== SCO0768 (Lipoprotein), Streptomyces coelicolor ==

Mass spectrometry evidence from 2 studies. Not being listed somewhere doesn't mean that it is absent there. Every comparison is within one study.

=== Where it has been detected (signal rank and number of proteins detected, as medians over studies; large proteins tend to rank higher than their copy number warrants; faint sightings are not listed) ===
• cultured cells: #1100 of 1700 (1 study)

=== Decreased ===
• strain 8H1B vs wild type [Streptomyces coelicolor colonies grown on SFM agar]: 1.9x (n=3)
• strain 9H1A vs wild type [Streptomyces coelicolor colonies grown on SFM agar]: 3.2x (n=3)
• strain 9H1B vs wild type [Streptomyces coelicolor colonies grown on SFM agar]: 1.7x (n=3)